Protein abundance in untreated human DU145 prostate cancer cells [1-212 of 6375]

DU145 is a human prostate carcinoma line from a brain metastasis that does not depend on androgen. Here whole-cell lysates of untreated cells were measured by label-free data-independent acquisition mass spectrometry, as the baseline for a study of cysteine oxidation under menadione-induced oxidative stress.

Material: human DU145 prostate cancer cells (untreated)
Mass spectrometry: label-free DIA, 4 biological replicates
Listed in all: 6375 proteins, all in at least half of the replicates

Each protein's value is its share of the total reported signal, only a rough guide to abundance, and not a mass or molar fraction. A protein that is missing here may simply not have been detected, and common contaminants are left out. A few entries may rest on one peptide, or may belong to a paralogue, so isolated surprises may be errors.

| Gene | Protein | Share (%) |
| --- | --- | --- |
| H2BC12/H2BC5/H2BC4/… | Histone H2B type 1-K | 4.7 |
| GAPDH | Glyceraldehyde-3-phosphate dehydrogenase | 2.4 |
| S100A6 | Protein S100-A6 | 2.3 |
| H2AX | Histone H2AX | 2.1 |
| ACTB/ACTG1 | Actin, cytoplasmic 1 | 1.8 |
| PPIA | Peptidyl-prolyl cis-trans isomerase A | 1.2 |
| HSP90AB1 | Heat shock protein HSP 90-beta | 1.1 |
| YWHAE | 14-3-3 protein epsilon | 0.87 |
| VIM | Vimentin | 0.87 |
| PFN1 | Profilin-1 | 0.81 |
| KRT8 | Keratin, type II cytoskeletal 8 | 0.8 |
| TUBA1A | Tubulin alpha-1A chain | 0.77 |
| ANXA2 | Annexin A2 | 0.72 |
| PKM | Pyruvate kinase PKM | 0.71 |
| TUBB4B | Tubulin beta-4B chain | 0.69 |
| ALDOA | Fructose-bisphosphate aldolase A | 0.59 |
| TUBA4A | Tubulin alpha-4A chain | 0.58 |
| HSPA8 | Heat shock cognate 71 kDa protein | 0.55 |
| EEF1A1/EEF1A1P5 | Elongation factor 1-alpha 1 | 0.55 |
| NME1 | Nucleoside diphosphate kinase A | 0.5 |
| TAGLN2 | Transgelin-2 | 0.46 |
| LDHA | L-lactate dehydrogenase A chain | 0.46 |
| RPL27A | Large ribosomal subunit protein uL15 | 0.44 |
| KRT7 | Keratin, type II cytoskeletal 7 | 0.43 |
| KRT19 | Keratin, type I cytoskeletal 19 | 0.43 |
| CFL1 | Cofilin-1 | 0.42 |
| ENO1 | Alpha-enolase | 0.42 |
| TPM4 | Tropomyosin alpha-4 chain | 0.42 |
| TUBB3 | Tubulin beta-3 chain | 0.41 |
| KRT18 | Keratin, type I cytoskeletal 18 | 0.4 |
| PRDX1 | Peroxiredoxin-1 | 0.4 |
| UCHL1 | Ubiquitin carboxyl-terminal hydrolase isozyme L1 | 0.38 |
| LDHB | L-lactate dehydrogenase B chain | 0.37 |
| RAN | GTP-binding nuclear protein Ran | 0.36 |
| CKB | Creatine kinase B-type | 0.35 |
| ANXA5 | Annexin A5 | 0.35 |
| EIF4A1 | Eukaryotic initiation factor 4A-I | 0.34 |
| CLIC1 | Chloride intracellular channel protein 1 | 0.3 |
| NQO1 | NAD(P)H dehydrogenase [quinone] 1 | 0.28 |
| HSP90AA1 | Heat shock protein HSP 90-alpha | 0.28 |
| GPI | Glucose-6-phosphate isomerase | 0.28 |
| MIF | Macrophage migration inhibitory factor | 0.28 |
| H1-2 | Histone H1.2 | 0.28 |
| RPS25 | Small ribosomal subunit protein eS25 | 0.25 |
| EEF2 | Elongation factor 2 | 0.25 |
| PGAM1 | Phosphoglycerate mutase 1 | 0.24 |
| TXN | Thioredoxin | 0.24 |
| EIF5A | Eukaryotic translation initiation factor 5A-1 | 0.24 |
| LGALS1 | Galectin-1 | 0.24 |
| HNRNPA2B1 | Heterogeneous nuclear ribonucleoproteins A2/B1 | 0.24 |
| HSPA1A/HSPA1B | Heat shock 70 kDa protein 1A | 0.23 |
| UBB/UBC | Polyubiquitin-B | 0.22 |
| HSP90B1 | Endoplasmin | 0.22 |
| TGM2 | Protein-glutamine gamma-glutamyltransferase 2 | 0.22 |
| PRDX6 | Peroxiredoxin-6 | 0.21 |
| ACTN4 | Alpha-actinin-4 | 0.21 |
| PTMA | Prothymosin alpha | 0.21 |
| RPS28 | Small ribosomal subunit protein eS28 | 0.21 |
| HNRNPC | Heterogeneous nuclear ribonucleoproteins C1/C2 | 0.21 |
| MYH9 | Myosin-9 | 0.19 |
| RPSA | Small ribosomal subunit protein uS2 | 0.19 |
| HNRNPA1 | Heterogeneous nuclear ribonucleoprotein A1 | 0.19 |
| RPL27 | Large ribosomal subunit protein eL27 | 0.19 |
| RPS6 | Small ribosomal subunit protein eS6 | 0.19 |
| ATP5F1B | ATP synthase F(1) complex subunit beta, mitochondrial | 0.18 |
| TKT | Transketolase | 0.18 |
| CFL2 | Cofilin-2 | 0.18 |
| RPL12 | Large ribosomal subunit protein uL11 | 0.18 |
| P4HB | Protein disulfide-isomerase | 0.18 |
| LMNA | Prelamin-A/C | 0.18 |
| TPI1 | Triosephosphate isomerase | 0.18 |
| RPLP2 | Large ribosomal subunit protein P2 | 0.17 |
| HSPA5 | Endoplasmic reticulum chaperone BiP | 0.17 |
| VCP | Transitional endoplasmic reticulum ATPase | 0.17 |
| NPM1 | Nucleophosmin | 0.17 |
| PARK7 | Parkinson disease protein 7 | 0.17 |
| ANXA1 | Annexin A1 | 0.16 |
| EEF1G | Elongation factor 1-gamma | 0.16 |
| NCL | Nucleolin | 0.16 |
| RPS9 | Small ribosomal subunit protein uS4 | 0.15 |
| MYL9 | Myosin regulatory light polypeptide 9 | 0.15 |
| VCL | Vinculin | 0.15 |
| NONO | Non-POU domain-containing octamer-binding protein | 0.15 |
| PDIA3 | Protein disulfide-isomerase A3 | 0.15 |
| RPL18 | Large ribosomal subunit protein eL18 | 0.15 |
| RPL7 | Large ribosomal subunit protein uL30 | 0.15 |
| RAB1A | Ras-related protein Rab-1A | 0.15 |
| G6PD | Glucose-6-phosphate 1-dehydrogenase | 0.15 |
| RPL31 | Large ribosomal subunit protein eL31 | 0.14 |
| ATP5F1A | ATP synthase F(1) complex subunit alpha, mitochondrial | 0.14 |
| HSPA9 | Stress-70 protein, mitochondrial | 0.14 |
| RPL26 | Large ribosomal subunit protein uL24 | 0.14 |
| HSPB1 | Heat shock protein beta-1 | 0.14 |
| HSPE1 | 10 kDa heat shock protein, mitochondrial | 0.14 |
| SRSF6 | Serine/arginine-rich splicing factor 6 | 0.14 |
| MYL6 | Myosin light polypeptide 6 | 0.14 |
| UGDH | UDP-glucose 6-dehydrogenase | 0.14 |
| TPM3 | Tropomyosin alpha-3 chain | 0.14 |
| RPL10A | Large ribosomal subunit protein uL1 | 0.14 |
| RPS21 | Small ribosomal subunit protein eS21 | 0.14 |
| EEF1B2 | Elongation factor 1-beta | 0.13 |
| CALM1/CALM2/CALM3 | Calmodulin-1 | 0.13 |
| PABPC1 | Polyadenylate-binding protein 1 | 0.13 |
| RPS14 | Small ribosomal subunit protein uS11 | 0.13 |
| PRDX3 | Thioredoxin-dependent peroxide reductase, mitochondrial | 0.13 |
| ARF4 | ADP-ribosylation factor 4 | 0.13 |
| RPL32 | Large ribosomal subunit protein eL32 | 0.13 |
| FLNB | Filamin-B | 0.13 |
| RPLP0 | Large ribosomal subunit protein uL10 | 0.13 |
| PGK1 | Phosphoglycerate kinase 1 | 0.12 |
| RPL22 | Large ribosomal subunit protein eL22 | 0.12 |
| YWHAZ | 14-3-3 protein zeta/delta | 0.12 |
| EZR | Ezrin | 0.12 |
| HNRNPR | Heterogeneous nuclear ribonucleoprotein R | 0.12 |
| RPL4 | Large ribosomal subunit protein uL4 | 0.12 |
| CRIP1 | Cysteine-rich protein 1 | 0.12 |
| RPL6 | Large ribosomal subunit protein eL6 | 0.12 |
| PDIA6 | Protein disulfide-isomerase A6 | 0.12 |
| HSPD1 | 60 kDa heat shock protein, mitochondrial | 0.11 |
| RPL5 | Large ribosomal subunit protein uL18 | 0.11 |
| CCT8 | T-complex protein 1 subunit theta | 0.11 |
| AHCY | Adenosylhomocysteinase | 0.11 |
| RPS8 | Small ribosomal subunit protein eS8 | 0.11 |
| RPS4X | Small ribosomal subunit protein eS4, X isoform | 0.11 |
| ARF1 | ADP-ribosylation factor 1 | 0.11 |
| EEF1D | Elongation factor 1-delta | 0.11 |
| RPL13 | Large ribosomal subunit protein eL13 | 0.11 |
| RPS3A | Small ribosomal subunit protein eS1 | 0.11 |
| SRSF2 | Serine/arginine-rich splicing factor 2 | 0.11 |
| RPS12 | Small ribosomal subunit protein eS12 | 0.11 |
| H2BC26 | Histone H2B type 3-B | 0.11 |
| AHNAK | Neuroblast differentiation-associated protein AHNAK | 0.1 |
| MDH1 | Malate dehydrogenase, cytoplasmic | 0.1 |
| RPS3 | Small ribosomal subunit protein uS3 | 0.1 |
| GSTO1 | Glutathione S-transferase omega-1 | 0.1 |
| NAMPT | Nicotinamide phosphoribosyltransferase | 0.1 |
| MDH2 | Malate dehydrogenase, mitochondrial | 0.1 |
| VDAC2 | Non-selective voltage-gated ion channel VDAC2 | 0.1 |
| RPL23A | Large ribosomal subunit protein uL23 | 0.1 |
| DDX5 | Probable ATP-dependent RNA helicase DDX5 | 0.1 |
| PSMC1 | 26S proteasome regulatory subunit 4 | 0.1 |
| ANXA3 | Annexin A3 | 0.1 |
| RPL3 | Large ribosomal subunit protein uL3 | 0.1 |
| RAB11B | Ras-related protein Rab-11B | 0.1 |
| ANP32B | Acidic leucine-rich nuclear phosphoprotein 32 family member B | 0.1 |
| CAPN2 | Calpain-2 catalytic subunit | 0.099 |
| NME2 | Nucleoside diphosphate kinase B | 0.099 |
| RPL10 | Large ribosomal subunit protein uL16 | 0.098 |
| H2AC4/H2AC11/H2AC7/… | Histone H2A type 1-B/E | 0.096 |
| GSN | Gelsolin | 0.096 |
| ACLY | ATP-citrate synthase | 0.094 |
| EIF2S1 | Eukaryotic translation initiation factor 2 subunit 1 | 0.094 |
| TXNRD1 | Thioredoxin reductase 1, cytoplasmic | 0.093 |
| RPS15A | Small ribosomal subunit protein uS8 | 0.093 |
| PRDX5 | Peroxiredoxin-5, mitochondrial | 0.093 |
| RPS18 | Small ribosomal subunit protein uS13 | 0.092 |
| S100A10 | Protein S100-A10 | 0.091 |
| ITGA3 | Integrin alpha-3 | 0.091 |
| HNRNPH1 | Heterogeneous nuclear ribonucleoprotein H | 0.091 |
| ACTN1 | Alpha-actinin-1 | 0.091 |
| SET | Protein SET | 0.089 |
| TUBB | Tubulin beta chain | 0.089 |
| PLEC | Plectin | 0.088 |
| ILF2 | Interleukin enhancer-binding factor 2 | 0.088 |
| RPL15 | Large ribosomal subunit protein eL15 | 0.088 |
| HNRNPK | Heterogeneous nuclear ribonucleoprotein K | 0.087 |
| COTL1 | Coactosin-like protein | 0.087 |
| HNRNPD | Heterogeneous nuclear ribonucleoprotein D0 | 0.086 |
| FAU | Ubiquitin-like FUBI-ribosomal protein eS30 fusion protein | 0.085 |
| RPL8 | Large ribosomal subunit protein uL2 | 0.084 |
| YWHAG | 14-3-3 protein gamma | 0.083 |
| PCBP2 | Poly(rC)-binding protein 2 | 0.082 |
| CSTB | Cystatin-B | 0.082 |
| RANBP1 | Ran-specific GTPase-activating protein | 0.081 |
| VAT1 | Synaptic vesicle membrane protein VAT-1 homolog | 0.081 |
| FBL | rRNA 2'-O-methyltransferase fibrillarin | 0.081 |
| DNM2 | Dynamin-2 | 0.081 |
| DDX3X | ATP-dependent RNA helicase DDX3X | 0.08 |
| PA2G4 | Proliferation-associated protein 2G4 | 0.08 |
| KPNB1 | Importin subunit beta-1 | 0.08 |
| RPL13A | Large ribosomal subunit protein uL13 | 0.08 |
| HNRNPU | Heterogeneous nuclear ribonucleoprotein U | 0.079 |
| NNMT | Nicotinamide N-methyltransferase | 0.079 |
| YWHAB | 14-3-3 protein beta/alpha | 0.079 |
| AHNAK2 | Protein AHNAK2 | 0.078 |
| FLNA | Filamin-A | 0.078 |
| RPL14 | Large ribosomal subunit protein eL14 | 0.078 |
| RPL30 | Large ribosomal subunit protein eL30 | 0.078 |
| RTN4 | Reticulon-4 | 0.078 |
| RPS10 | Small ribosomal subunit protein eS10 | 0.077 |
| RPS16 | Small ribosomal subunit protein uS9 | 0.077 |
| JPT1 | Jupiter microtubule associated homolog 1 | 0.077 |
| STIP1 | Stress-induced-phosphoprotein 1 | 0.077 |
| NAP1L1 | Nucleosome assembly protein 1-like 1 | 0.077 |
| EIF6 | Eukaryotic translation initiation factor 6 | 0.076 |
| CLTC | Clathrin heavy chain 1 | 0.076 |
| MSN | Moesin | 0.075 |
| SFN | 14-3-3 protein sigma | 0.075 |
| HINT1 | Adenosine 5'-monophosphoramidase HINT1 | 0.075 |
| GDI2 | Rab GDP dissociation inhibitor beta | 0.075 |
| CTTN | Src substrate cortactin | 0.075 |
| TFRC | Transferrin receptor protein 1 | 0.074 |
| RPL34 | Large ribosomal subunit protein eL34 | 0.074 |
| XRCC5 | X-ray repair cross-complementing protein 5 | 0.074 |
| RPS13 | Small ribosomal subunit protein uS15 | 0.073 |
| PCBP1 | Poly(rC)-binding protein 1 | 0.073 |
| SLC25A5 | ADP/ATP translocase 2 | 0.073 |
| ITGB1 | Integrin beta-1 | 0.073 |
| CCT3 | T-complex protein 1 subunit gamma | 0.073 |
| DPYSL2 | Dihydropyrimidinase-related protein 2 | 0.073 |
| CBR1 | Carbonyl reductase [NADPH] 1 | 0.072 |
| RPL11 | Large ribosomal subunit protein uL5 | 0.071 |

The most abundant proteins are the ones typical of a proliferating carcinoma line: core histones, cytoplasmic actin, tubulins, glycolytic enzymes (GAPDH, PKM, ALDOA, LDHA, ENO1) and chaperones. The simple-epithelial keratins KRT8, KRT18, KRT7 and KRT19 are prominent alongside vimentin. Antioxidant and quinone-handling proteins such as peroxiredoxin-1, thioredoxin and NQO1 are relatively abundant.